Mus musculus Tbcb, Tubulin-folding cofactor B [Q9D1E6] (entries 1 to 197 of 394)

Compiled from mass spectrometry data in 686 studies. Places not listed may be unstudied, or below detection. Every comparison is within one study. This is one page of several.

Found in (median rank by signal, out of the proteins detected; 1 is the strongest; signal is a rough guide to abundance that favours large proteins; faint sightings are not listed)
primary neurons  no. 140 of 5000 (2 studies, 52 to 220)
dorsal root ganglion  no. 270 of 7900 (3 studies, 92 to 2400)
visceral adipose tissue  no. 310 of 6300 (2 studies, 230 to 400)
lens fiber cells  no. 230 of 2300 (1 study)
brainstem  no. 380 of 5000 (2 studies, 190 to 560)
induced regulatory T cells  no. 350 of 3800 (1 study)
subcutaneous adipose tissue  no. 460 of 6200 (2 studies, 270 to 650)
mini-oocytes  no. 490 of 6000 (1 study)
round spermatids  no. 530 of 6100 (2 studies, 310 to 760)
spinal cord macrophages  no. 700 of 8400 (1 study)
GT1-7 cells  no. 480 of 3700 (1 study)
MutuDC cells  no. 670 of 6400 (1 study)
MH22a cells  no. 700 of 6300 (1 study)
lens  no. 490 of 3100 (2 studies, 390 to 600)
mast cells  no. 730 of 6600 (1 study)
nucleus pulposus  no. 590 of 4300 (1 study)
peripheral nerve  no. 500 of 2900 (1 study)
sciatic nerve  no. 700 of 5500 (6 studies, 290 to 1700)
midbrain  no. 700 of 5100 (1 study)
spinal cord neural stem cells  no. 720 of 5400 (1 study)
paw skin  no. 830 of 6900 (2 studies, 490 to 1200)
neuroblastoma tumor  no. 930 of 8200 (2 studies, 620 to 1200)
RAW264.7 cells (Mus musculus with Streptococcus suis)  no. 560 of 2800 (1 study)
full-grown oocytes  no. 630 of 3200 (2 studies, 490 to 760)
tenocytes  no. 880 of 6200 (1 study)
neocortex  no. 800 of 5100 (1 study)
E0771 cells  no. 880 of 6000 (1 study)
B16 cells  no. 880 of 5600 (1 study)
cortical neurons  no. 850 of 5200 (8 studies, middle half 530 to 960)
head  no. 910 of 5800 (1 study)
cancer-associated fibroblasts  no. 890 of 5500 (1 study)
bone marrow  no. 960 of 6200 (3 studies, 890 to 1300)
MII oocytes  no. 890 of 5200 (3 studies, 880 to 2100)
CLU177 cells  no. 800 of 4100 (1 study)
Hoxb8-derived macrophages  no. 900 of 5100 (2 studies, 840 to 960)
gonadal adipose tissue  no. 1000 of 6400 (1 study)
lineage-negative bone marrow cells  no. 810 of 4000 (1 study)
cortical neurons (Mus musculus with West Nile virus)  no. 890 of 4800 (1 study)
large intestine  no. 1100 of 7300 (1 study)
Neuro-2a cells  no. 1100 of 6900 (3 studies, 830 to 1900)
germinal vesicle oocytes  no. 800 of 3800 (2 studies, 630 to 980)
MEF cells  no. 940 of 5100 (1 study)
neural progenitor cells  no. 900 of 4600 (2 studies, 810 to 1000)
natural killer cells  no. 900 of 4600 (2 studies, 810 to 1000)
γδT17 cells  no. 1100 of 6100 (1 study)
C2C12 cells  no. 1100 of 6100 (2 studies, 890 to 1200)
cardiac outflow tract  no. 1100 of 6200 (1 study)
podocytes  no. 1200 of 7400 (1 study)
glomeruli  no. 1300 of 9700 (1 study)
inhibitory forebrain neurons  no. 840 of 3800 (1 study)
subcutaneous white adipose tissue  no. 1100 of 6100 (3 studies, 1000 to 2000)
spinal cord  no. 780 of 3300 (6 studies, 320 to 1200)
Hoxb8-FL cells  no. 710 of 2600 (1 study)
embryonic cerebral cortex  no. 1100 of 6200 (2 studies, 890 to 1300)
testis  no. 1000 of 5200 (9 studies, middle half 680 to 1100)
BMA3.1A7 cells  no. 1100 of 5500 (1 study)
RAW264.7 cells  no. 1000 of 5100 (4 studies, 810 to 1300)
thalamus  no. 1400 of 8800 (1 study)
calvarial osteoblasts  no. 1000 of 4800 (1 study)
hypothalamus  no. 930 of 3900 (9 studies, middle half 700 to 1100)
posterior presomitic mesoderm  no. 1300 of 7400 (1 study)
gastruloids  no. 1100 of 5000 (1 study)
spermatogonia  no. 1200 of 5900 (2 studies, 930 to 1400)
CD8+ T cells  no. 1300 of 6500 (14 studies, middle half 890 to 1800)
oocytes  no. 930 of 3600 (5 studies, 200 to 1500)
leukemia stem cells  no. 1200 of 6100 (2 studies, 830 to 1600)
somites  no. 1400 of 7500 (1 study)
tear fluid  no. 520 of 1100 (1 study)
pancreas  no. 1300 of 7000 (3 studies, 320 to 1800)
embryonic stem cells  no. 1100 of 5000 (24 studies, middle half 920 to 1300)
MPC3 cells  no. 810 of 2500 (1 study)
immortalized macrophages  no. 1100 of 4900 (1 study)
B16-F10 cells  no. 1400 of 7400 (1 study)
cultured microglia  no. 1400 of 7000 (1 study)
embryonic fibroblasts  no. 1300 of 5900 (22 studies, middle half 990 to 1600)
anterior presomitic mesoderm  no. 1400 of 7500 (1 study)
J774A.1 cells  no. 1300 of 5900 (1 study)
immortalized bone marrow-derived macrophages  no. 1100 of 4400 (5 studies, 600 to 1500)
IMG microglial cells  no. 1500 of 7700 (2 studies, 1400 to 1600)
retinal progenitor cells  no. 1200 of 4700 (1 study)
pancreatic cancer organoids  no. 1200 of 5100 (1 study)
NSC-34 cells  no. 1400 of 6300 (1 study)
cortex  no. 1100 of 4200 (3 studies, 610 to 1500)
NIH-3T3 cells  no. 1200 of 4600 (8 studies, middle half 830 to 1400)
peritoneal macrophages  no. 1400 of 6800 (1 study)
thymus  no. 1500 of 7800 (3 studies, 1300 to 1900)
cerebellum  no. 1000 of 3600 (11 studies, middle half 920 to 1500)
neural stem cells  no. 1100 of 4000 (3 studies, 550 to 2500)
ovary  no. 1500 of 6900 (2 studies, 1100 to 1800)
bEnd.3 cells  no. 1300 of 5300 (2 studies, 1200 to 1400)
microglia  no. 1400 of 6000 (9 studies, middle half 1300 to 1400)
Pfa1 cells  no. 1100 of 4100 (1 study)
activated CD4+ T cells  no. 1200 of 4600 (2 studies, 800 to 1600)
pancreatic epithelial cells  no. 1300 of 5400 (1 study)
hematopoietic progenitor cells  no. 1500 of 6600 (1 study)
activated B cells  no. 1600 of 7800 (2 studies, 1300 to 1900)
lung neutrophils  no. 1100 of 4000 (2 studies, 900 to 1400)
gonadal white adipocytes  no. 1600 of 7600 (1 study)
spermatocytes  no. 1500 of 7000 (1 study)
cortical cultures (Mus musculus with Human alphaherpesvirus 1)  no. 1200 of 4100 (1 study)
back skin  no. 1100 of 3600 (1 study)
cytotoxic T cells  no. 1500 of 6600 (5 studies, 1100 to 1600)
forebrain excitatory neurons  no. 1300 of 4700 (1 study)
epididymal white adipose tissue  no. 1400 of 5500 (4 studies, 730 to 1800)
macrophages  no. 1400 of 5500 (2 studies, 1100 to 1600)
cortical cultures  no. 1200 of 4200 (1 study)
cerebrospinal fluid  no. 1000 of 2800 (1 study)
spleen  no. 1500 of 6300 (12 studies, middle half 1400 to 1600)
hippocampus  no. 1200 of 4300 (42 studies, middle half 1000 to 1600)
LLC cells  no. 1400 of 5500 (1 study)
brain  no. 1300 of 4400 (45 studies, middle half 920 to 1600)
stomach  no. 1700 of 7700 (3 studies, 1100 to 2700)
thoracic aorta  no. 1700 of 7900 (1 study)
hippocampal neurons  no. 1700 of 7300 (2 studies, 1200 to 2200)
bone marrow-derived macrophages  no. 1400 of 5100 (11 studies, middle half 960 to 1500)
blood progenitor cells  no. 1800 of 8300 (1 study)
bone marrow neutrophils  no. 1200 of 4000 (3 studies, 780 to 1200)
forebrain  no. 1700 of 7600 (1 study)
cortical astrocytes  no. 1600 of 6500 (1 study)
striatum  no. 1400 of 5400 (8 studies, middle half 1300 to 1700)
adipose tissue  no. 1600 of 6500 (1 study)
C2C12 myoblasts  no. 820 of 1700 (1 study)
cultured hippocampal neurons  no. 1300 of 4400 (1 study)
naive CD4+ T cells  no. 1300 of 4200 (2 studies, 1000 to 1600)
pancreatic cancer cells  no. 1700 of 7100 (1 study)
CD4+ T cells  no. 1700 of 7100 (7 studies, 1200 to 2300)
AML cells  no. 1500 of 5600 (1 study)
lung  no. 1500 of 5700 (18 studies, middle half 1300 to 1900)
lymph node T cells  no. 1700 of 7000 (1 study)
Hoxb8 progenitor cells  no. 1400 of 4800 (1 study)
ileum  no. 1600 of 6100 (1 study)
intestine  no. 1600 of 6000 (4 studies, 1200 to 2400)
nucleus accumbens  no. 1200 of 3600 (2 studies, 880 to 1600)
late 1-cell embryo  no. 1500 of 5200 (2 studies, 990 to 2000)
jejunum  no. 1500 of 5400 (3 studies, 1200 to 1600)
lung adenocarcinoma cells  no. 1600 of 5500 (1 study)
frontal cortex  no. 1400 of 4200 (3 studies, 930 to 1600)
T cells  no. 1600 of 6100 (3 studies, 1300 to 2300)
BV-2 cells  no. 1700 of 6200 (3 studies, 1600 to 2700)
heart infarct border zone  no. 1200 of 2900 (1 study)
pancreatic islets  no. 1600 of 5900 (5 studies, 910 to 1800)
liver sinusoidal endothelial cells  no. 1700 of 6500 (1 study)
cerebral cortex  no. 1500 of 4800 (14 studies, middle half 1100 to 1800)
Th2 cells  no. 1800 of 7200 (2 studies, 1400 to 2200)
cardiomyocytes  no. 1400 of 3900 (2 studies, 1100 to 1600)
splenic red pulp macrophages  no. 1700 of 6400 (1 study)
pluripotent stem cells  no. 1800 of 7000 (1 study)
left ventricle  no. 1500 of 4700 (6 studies, 1400 to 1600)
distal colon  no. 1700 of 6000 (1 study)
T-cell blasts  no. 1400 of 4100 (1 study)
cortico-hippocampal neurons  no. 1400 of 3800 (1 study)
CGR8 cells  no. 1700 of 6000 (1 study)
tail tendon  no. 1100 of 2300 (1 study)
ventral tegmental area  no. 1300 of 3200 (1 study)
blood basophils  no. 1400 of 3700 (1 study)
1-cell embryo  no. 1000 of 2000 (2 studies, 930 to 1100)
marginal zone B cells  no. 1600 of 4900 (1 study)
lung tumor  no. 1600 of 5000 (2 studies, 1300 to 1900)
splenic marginal zone B cells  no. 1600 of 4900 (1 study)
right ventricle  no. 1500 of 4800 (4 studies, 1400 to 1800)
proximal colon  no. 1700 of 5900 (1 study)
cecum  no. 1500 of 4200 (1 study)
colon  no. 1300 of 3400 (11 studies, middle half 1200 to 1500)
kidney glomerulus  no. 2100 of 8800 (1 study)
small cell lung cancer cells  no. 1700 of 5700 (1 study)
soleus muscle  no. 1600 of 4800 (5 studies, 1400 to 2300)
aorta  no. 1500 of 4400 (3 studies, 1200 to 2400)
superior mesenteric artery  no. 1100 of 2400 (1 study)
diaphragm  no. 1800 of 6100 (1 study)
lung tumor-derived cells  no. 970 of 1800 (1 study)
bone marrow inflammatory monocytes  no. 1900 of 6700 (1 study)
Hoxb8-derived neutrophils  no. 1400 of 3900 (1 study)
heart left ventricle  no. 1600 of 4600 (4 studies, 1200 to 1900)
preosteoclasts  no. 1700 of 5600 (1 study)
heart  no. 1500 of 4200 (25 studies, middle half 1100 to 1900)
embryo head  no. 2000 of 7400 (1 study)
left atrium  no. 1700 of 5300 (2 studies, 1500 to 1900)
peritoneal exudate cells  no. 1600 of 4700 (1 study)
Hepa 1-6 cells  no. 1800 of 6100 (2 studies, 1600 to 2100)
prefrontal cortex  no. 1800 of 5600 (4 studies, 790 to 2100)
right atrium  no. 1800 of 5500 (2 studies, 1500 to 2000)
quadriceps muscle  no. 1300 of 3100 (3 studies, 1300 to 2400)
kidney tubules  no. 1800 of 6100 (2 studies, 1800 to 1900)
peritoneal mast cells  no. 1700 of 4700 (1 study)
corpus callosum  no. 1700 of 5100 (2 studies, 910 to 2500)
blood plasma  no. 1200 of 2400 (1 study)
embryo  no. 1800 of 5400 (2 studies, 970 to 2600)
retina  no. 1600 of 4500 (9 studies, middle half 980 to 2000)
N9 microglia  no. 2000 of 6300 (1 study)
kidney  no. 1900 of 5700 (21 studies, middle half 1400 to 2100)
muscle stem cells  no. 1900 of 5900 (2 studies, 1600 to 2100)
glomerulus  no. 1600 of 4200 (5 studies, 1200 to 2600)
femur  no. 2000 of 6200 (1 study)
2-cell embryo  no. 1200 of 2200 (1 study)
renal proximal tubule cells  no. 1100 of 2000 (1 study)
skeletal muscle  no. 1500 of 3700 (11 studies, middle half 1300 to 1700)
hippocampal CA pyramidal cell layer  no. 1600 of 3800 (1 study)